## WWC3, Protein WWC3 in Homo sapiens

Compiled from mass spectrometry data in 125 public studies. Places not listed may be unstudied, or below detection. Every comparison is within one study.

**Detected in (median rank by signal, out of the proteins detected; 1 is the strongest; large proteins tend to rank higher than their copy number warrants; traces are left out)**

- BLM cells — rank 740 of 7700 (1 study)
- MUTZ-3 cells — rank 570 of 4200 (1 study)
- SK-MEL-147 cells — rank 880 of 8000 (1 study)
- NCI-H1975 cells — rank 1000 of 7900 (1 study)
- SK-MEL-2 cells — rank 1200 of 8000 (1 study)
- interventricular septum — rank 1100 of 5400 (1 study)
- chorionic villi — rank 600 of 1500 (1 study)
- KBM-7 cells — rank 1800 of 7500 (1 study)
- T47D cells — rank 1700 of 5700 (4 studies, 1200 to 2200)
- EBC-1 cells — rank 1900 of 7100 (1 study)
- SW620 cells — rank 1900 of 6800 (1 study)
- NCI-H2030 cells — rank 2400 of 7900 (1 study)
- KM12SM cells — rank 2400 of 6700 (1 study)
- cardiac organoids — rank 2400 of 6600 (1 study)
- MCF10A cells — rank 2600 of 7300 (2 studies, 1100 to 4100)
- KM12C cells — rank 2600 of 6800 (1 study)
- IMR-90 cells — rank 2700 of 7500 (1 study)
- lung — rank 3200 of 9800 (2 studies, 1800 to 4700)
- thoracic aorta — rank 2700 of 6800 (1 study)
- MCF7 and T47D cells — rank 2900 of 7400 (1 study)
- dermal microvascular endothelial cells — rank 2800 of 6500 (1 study)
- heart left ventricle — rank 2000 of 3100 (3 studies, 240 to 5200)
- NCI-H929 cells — rank 3400 of 8500 (1 study)
- BT-549 cells — rank 2900 of 5900 (2 studies, 2600 to 3200)
- foreskin fibroblasts — rank 3600 of 8800 (1 study)
- MelJuSo cells — rank 3100 of 6700 (1 study)
- nasal epithelium ALI culture (Homo sapiens with Severe acute respiratory syndrome coronavirus 2) — rank 2500 of 4300 (1 study)
- nasal epithelium ALI culture — rank 2500 of 4300 (1 study)
- SW480 cells — rank 3100 of 6400 (2 studies, 2800 to 3500)
- BT40 cells — rank 2700 of 4600 (1 study)
- BT-474 cells — rank 3100 of 5800 (4 studies, 540 to 4700)
- VL-17A cells — rank 3200 of 6100 (1 study)
- HMy2.C1R cells — rank 3600 of 7700 (1 study)
- PSN1 cells — rank 3900 of 8900 (1 study)
- PC-3 cells — rank 4000 of 9000 (1 study)
- MDA-MB-468 cells — rank 3200 of 5600 (1 study)
- NCI-H660 cells — rank 4200 of 9500 (1 study)
- embryonic stem cells — rank 3900 of 7900 (2 studies, 3600 to 4200)
- JJN-3 cells — rank 4000 of 8400 (1 study)
- Merkel cell carcinoma xenograft tumor (Homo sapiens with Mus musculus) — rank 4500 of 11000 (1 study)
- glioblastoma — rank 3500 of 6200 (2 studies, 1300 to 5600)
- MDA-MB-231 cells — rank 3700 of 6800 (8 studies, middle half 3000 to 4500)
- sperm — rank 3700 of 6800 (2 studies, 3300 to 4000)
- iPSC-derived astrocytes — rank 3500 of 6100 (2 studies)
- LNCaP cells — rank 4200 of 8800 (1 study)
- adrenal gland — rank 3800 of 6900 (2 studies, 3700 to 3900)
- iPSC-derived macrophages — rank 4400 of 9100 (1 study)
- HCT116 cells — rank 3700 of 6200 (2 studies, 2800 to 4500)
- mesenchymal stem cells — rank 3900 of 6800 (1 study)
- dermal fibroblasts — rank 3600 of 5700 (1 study)
- MCF7 cells — rank 4000 of 7200 (9 studies, middle half 2000 to 5200)
- NCI-H1568 cells — rank 4100 of 7200 (1 study)
- mesangial cells — rank 4100 of 6800 (1 study)
- MM.1S cells — rank 4300 of 7600 (2 studies, 3900 to 4800)
- iPSC-derived astrocytes (Homo sapiens with JC polyomavirus) — rank 4300 of 7600 (1 study)
- kidney tubular epithelial cells — rank 4800 of 9200 (1 study)
- OCI-Ly1 cells — rank 4500 of 7900 (1 study)
- iPSC-derived endothelial cells — rank 4200 of 6700 (1 study)
- iPSC-derived cardiomyocytes — rank 4100 of 6400 (2 studies, 3900 to 4400)
- endothelial colony forming cells — rank 4700 of 8300 (1 study)
- LP-1 cells — rank 4800 of 8100 (1 study)
- K562 cells — rank 4200 of 6200 (1 study)
- fibroblasts — rank 4600 of 7300 (1 study)
- SUM159PT cells — rank 4600 of 7200 (1 study)
- A549 cells — rank 4700 of 7500 (8 studies, middle half 4300 to 5200)
- fibroblasts (Homo sapiens with Murine respirovirus) — rank 4700 of 7300 (1 study)
- embryoid bodies — rank 5500 of 9500 (1 study)
- induced pluripotent stem cells — rank 5500 of 9600 (2 studies, 5400 to 5600)
- cholangiocytes — rank 4900 of 7500 (1 study)
- BT-20 cells — rank 5200 of 8100 (1 study)
- placenta barrier model — rank 4900 of 7000 (1 study)
- SH-SY5Y cells — rank 5600 of 9400 (1 study)
- U937 cells — rank 5000 of 7300 (1 study)
- articular chondrocytes — rank 5100 of 7200 (1 study)
- lentoid bodies — rank 5700 of 8700 (1 study)
- blood outgrowth endothelial cells — rank 5600 of 8300 (1 study)
- liver endothelial cells — rank 5800 of 8400 (1 study)

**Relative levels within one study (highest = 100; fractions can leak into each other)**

- thyroid cancer cells 100, haematopoietic and lymphoid cancer cell lines 68, pleura cancer cell lines 67, breast cancer cell lines 65, down to soft tissue cancer cell lines 36
- T47D cells 100, MDA-MB-157 cells 50, HCC1419 cells 44, SUM149PT cells 36, down to HCC38 cells 28
- MDA-MB-453 cells 100, MDA-MB-231 cells 81, MDA-MB-468 cells 53, HCC1599 cells 40, down to HCC2157 cells 20
- embryoid bodies 100, foreskin fibroblasts 52, embryonic stem cells 49
- MHH-CALL-4 cells 100, MHH-CALL-2 cells 75, Kasumi-10 cells 71, TMD5 cells 70, down to TANOUE cells 14

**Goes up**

- EBV infection (2 days) vs uninfected, in primary B cells isolated from human peripheral blood and cultured: 1.3x (n=3)
- 1% O2 vs 20% O2 for 7 days, in primary human coronary artery endothelial cells cultured for 7 days: 1.6x (n=5)
- embryoid body differentiation vs undifferentiated stem cells, in embryoid bodies differentiated from human HS980 embryonic stem cells vs human HS980 embryonic stem cells: 2x (n=3)
- orthochromatic stage vs polychromatophilic stage, in FACS-sorted erythroid cells from in vitro differentiation of human CD34+ hematopoietic stem and progenitor cells: 2.5x (n=4)
- AOX expression in COX6B1 knockout vs COX6B1 knockout, in human HEK293 cells: 1.7x (n=3)
- ATP5F1B knockout vs wild type, in human HEK293 cells: quantified only in ATP5F1B KO (n=3)
- induced hepatocytes vs iPSCs, both control, in induced hepatocytes differentiated from human iPSCs in culture vs human induced pluripotent stem cells: quantified only in iHep control (n=5)
- day 2 vs day 0 of neuronal differentiation, in H9 human embryonic stem cells differentiating into induced neurons by NGN2 induction: 1.7x (n=2)
- day 4 vs day 0 of neuronal differentiation, in H9 human embryonic stem cells differentiating into induced neurons by NGN2 induction: 1.5x (n=2)
- day 6 vs day 0 of neuronal differentiation, in H9 human embryonic stem cells differentiating into induced neurons by NGN2 induction: 1.4x (n=2)
- iPSC 201B7 vs parental dermal fibroblasts, in human induced pluripotent stem cells 201B7 vs human dermal fibroblasts HDF1388 in culture: 1.8x (n=3)
- day 17 of differentiation vs day 0, in human induced pluripotent stem cells differentiated into keratinocytes in culture: 2.9x (n=5)
- day 3 of neuronal differentiation vs undifferentiated iPSCs, in human KOLF2.1J iPSCs differentiated into neurons in culture: 2x (n=5)
- day 13 of differentiation vs day 0 iPSCs, in human Ff-I01 iPSCs differentiated into hepatocyte-like cells in 2D culture: 2x (n=3)
- day 21 of differentiation vs day 0 iPSCs, in human Ff-I01 iPSCs differentiated into hepatocyte-like cells in 2D culture: 1.4x (n=3)
- long-term estrogen-deprived (LTED) vs parental, both serum-starved and unstimulated, in human MCF7 breast cancer cells: 1.6x (n=3)
- tamoxifen-resistant (TAMR) vs parental, both serum-starved and unstimulated, in human MCF7 breast cancer cells: 1.8x (n=3)
- tamoxifen-resistant (TAMR) cells with 4-hydroxytamoxifen vs parental cells in normal medium, in human MCF7 breast cancer cells: 1.8x (n=3)
- EZH2 inhibitor vs DMSO, in human OCI-Ly8 diffuse large B cell lymphoma cells: 1.6x (n=4)
- DOT1L inhibitor plus EZH2 inhibitor vs DMSO, in human OCI-Ly8 diffuse large B cell lymphoma cells: 1.8x (n=4)
- RMC-7977 (168 h) vs DMSO, in human PANC-1 pancreatic cancer cells: 1.8x (n=3)
- palbociclib 6 days vs 2 days, in human RPE1 cells arrested in G1 with palbociclib: 1.5x (n=3)
- SW620 vs SW480 cells, in human SW620 colorectal adenocarcinoma cells vs human SW480 colorectal adenocarcinoma cells: 2.3x (n=3)
- 2% DMSO vs N2B27 medium without DMSO, in human naive pluripotent stem cells differentiated in 2D culture toward trophectoderm: 1.5x
- prostratin vs untreated, in human U1 promonocytic cells latently infected with HIV-1: 1.7x (n=3)
- 1 nM R1881 for 28 h vs DMSO, in human VCaP prostate cancer cells after 2 days in hormone-deprived medium: 1.9x (n=3)

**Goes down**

- osteogenic induction for 14 days vs growth medium (day 0), mock control cells, in human ASC/TERT1 adipose-derived mesenchymal stem cells carrying an empty vector: 2x (n=3)
- EBV infection (7 days) vs uninfected, in primary B cells isolated from human peripheral blood and cultured: 1.8x (n=3)
- EBV infection (14 days) vs uninfected, in primary B cells isolated from human peripheral blood and cultured: 2.6x (n=3)
- EBV infection (28 days) vs uninfected, in primary B cells isolated from human peripheral blood and cultured: 2.3x (n=3)
- c9+FTLD-TDP vs healthy control, in brain tissue from human donors: 4.4x (n=10)
- hypoxia (1% O2, 1 week) vs normoxia (21% O2), in human HEK293 wild-type cells: quantified only in Normoxia (n=3)
- HNF4A DNA-binding domain deletion vs wild type, at day 9, in hepatic progenitor cells (day 9 of differentiation) derived from human embryonic stem cells: 1.7x (n=4)
- Inflachromene (5 days) vs untreated, in proliferative early-passage human IMR90 lung fibroblasts: 2.2x (n=3)
- day 10 vs day 0 of neuronal differentiation, in H9 human embryonic stem cells differentiating into induced neurons by NGN2 induction: 1.4x (n=2)
- day 12 vs day 0 of neuronal differentiation, in H9 human embryonic stem cells differentiating into induced neurons by NGN2 induction: 1.8x (n=2)
- day 14 of neuronal induction vs undifferentiated iPSCs, in human iPSC-derived cells carrying doxycycline-inducible NGN2, cultured feeder-free: 2.2x (n=3)
- day 7 of neuronal differentiation vs undifferentiated iPSCs, in human KOLF2.1J iPSCs differentiated into neurons in culture: 2.4x (n=5)
- day 21 of neuronal differentiation vs undifferentiated iPSCs, in human KOLF2.1J iPSCs differentiated into neurons in culture: 3.1x (n=5)
- day 4 of differentiation vs day 0 iPSCs, in human Ff-I01 iPSCs differentiated into hepatocyte-like cells in 2D culture: 1.5x (n=2)
- day 7 of differentiation vs day 0 iPSCs, in human Ff-I01 iPSCs differentiated into hepatocyte-like cells in 2D culture: 1.7x (n=3)
- differentiation day 1 (24 h) vs proliferating myoblasts (day -1), in immortalized human KM155C25 skeletal muscle satellite cells: 1.4x (n=3)
- day 59 duct-like organoids vs day 13 pancreatic progenitors, in pancreatic cells differentiated in vitro from human embryonic stem cell line HUES8: 1.4x (n=3)
- miR-143 mimic vs scrambled control miRNA, in primary human retinal endothelial cells: 2.8x (n=4)
- palbociclib alone (enlarged) vs palbociclib plus Torin1 for 6 days, in human RPE1 cells arrested in G1 with palbociclib: 1.4x (n=3)

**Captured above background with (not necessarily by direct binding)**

- His-VAPA pull-down vs His-GFP alone, in His-tag pull-downs from cultured human cells: 2.2x (n=4)
- YAP1 antibody IP in parental cells vs YAP1 antibody IP in YAP1 knockout cells, in endogenous immunopurifications from human HEK293A cells: 160x (n=3)
- FLAG-YAP S127A pull-down vs GFP control pull-down, in anti-FLAG pull-downs from human umbilical vein endothelial cells (HUVECs) transduced with adenovirus: 33x (n=3)

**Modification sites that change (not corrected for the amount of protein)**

- S1049 phosphorylation (Q9ULE0): USP7 inhibitor (4 h) vs untreated, in human retinal pigment epithelial cells: 1.5x lower (n=2)
- S1049 phosphorylation (Q9ULE0): okadaic acid vs untreated, in human retinal pigment epithelial cells: 2.3x lower (n=3)
- S1051 phosphorylation (Q9ULE0): CT45 siRNA vs control siRNA, untreated, in human 59M ovarian cancer cells: 1.9x lower (n=4)
- S1051 phosphorylation (Q9ULE0): CT45 siRNA vs control siRNA, carboplatin, in human 59M ovarian cancer cells: quantified only in siCtrl carboplatin (n=4)
- S1051 phosphorylation (Q9ULE0): USP7 inhibitor (4 h) vs untreated, in human retinal pigment epithelial cells: 1.5x lower (n=2)
- S1051 phosphorylation (Q9ULE0): okadaic acid vs untreated, in human retinal pigment epithelial cells: 2.5x lower (n=3)
- S1051 phosphorylation (Q9ULE0): 2 µM rosiglitazone vs solvent control, in differentiated human SGBS adipocytes at day 12: 2x lower (n=4)
- S1051 phosphorylation (Q9ULE0): 4 days vs 0 min of differentiation, in human pluripotent stem cells differentiating into cerebral organoids: 1.5x higher (n=4)
- S1051 phosphorylation (Q9ULE0): 8 days vs 0 min of differentiation, in human pluripotent stem cells differentiating into cerebral organoids: 2.1x higher (n=4)
- S294 phosphorylation (Q9ULE0): 10% serum (10 min) vs untreated, in human cardiac myocytes (HCM) in culture: 2.2x lower (n=4)
- S514 phosphorylation (Q9ULE0): 10% serum (10 min) vs untreated, in human DLD-1 cells: 39x lower (n=4)
- S566 phosphorylation (Q9ULE0): 10% serum (10 min) vs untreated, in human HaCaT cells: 3.4x higher (n=4)
- S566 phosphorylation (Q9ULE0): additional 10% serum (10 min) vs untreated, in human SU-DHL-4 cells: 1.9x lower (n=4)
- S586 phosphorylation (Q9ULE0): 10% serum (10 min) vs untreated, in human BT-474 cells: 1.6x lower (n=4)
- S586 phosphorylation (Q9ULE0): 10% serum (10 min) vs untreated, in human DLD-1 cells: 28x lower (n=4)
- S586 phosphorylation (Q9ULE0): 10% serum (10 min) vs untreated, in human ML-1 cells: 17x lower (n=4)
- S589 phosphorylation (Q9ULE0): 10% serum (10 min) vs untreated, in human BT-474 cells: 70x higher (n=4)
- S933 phosphorylation (Q9ULE0): DYRK1B-SFB overexpression (doxycycline, 36 h) vs DYRK1B control line, in human RPE1 epithelial cells: 1.7x higher (n=2)
- S987 phosphorylation (Q9ULE0): MRTX1257 (24 h) vs DMSO, in human MIA PaCa-2 pancreatic cancer cells: 1.5x lower (n=4)
- T1033 phosphorylation (Q9ULE0): CT45 siRNA vs control siRNA, untreated, in human 59M ovarian cancer cells: 1.8x lower (n=4)
- T1033 phosphorylation (Q9ULE0): orthochromatic stage vs polychromatophilic stage, in FACS-sorted erythroid cells from in vitro differentiation of human CD34+ hematopoietic stem and progenitor cells: 4.2x higher (n=4)